Os01g0889000, Signal recognition particle subunit SRP72, Oryza sativa [Q5N842]

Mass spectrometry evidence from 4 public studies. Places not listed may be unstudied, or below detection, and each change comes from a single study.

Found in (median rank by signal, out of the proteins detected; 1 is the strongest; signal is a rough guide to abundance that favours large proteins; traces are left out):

  seed  rank 1300 of 6000 (1 study)
  shoot (Oryza sativa with Rhizoctonia solani)  rank 1400 of 4300 (1 study)
  shoot  rank 1500 of 4300 (1 study)
  seedling  rank 2300 of 4200 (1 study)
  leaf  rank 3100 of 7000 (2 studies, 2700 to 3400)

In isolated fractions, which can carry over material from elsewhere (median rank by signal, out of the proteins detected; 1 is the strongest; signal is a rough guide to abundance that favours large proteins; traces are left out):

  shoot, extracellular vesicles (Oryza sativa with Rhizoctonia solani)  rank 970 of 3300 (1 study)
  shoot, extracellular vesicles  rank 1100 of 3900 (1 study)

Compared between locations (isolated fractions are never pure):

  seed vs leaf [Oryza sativa]: 3.4x higher (n=3)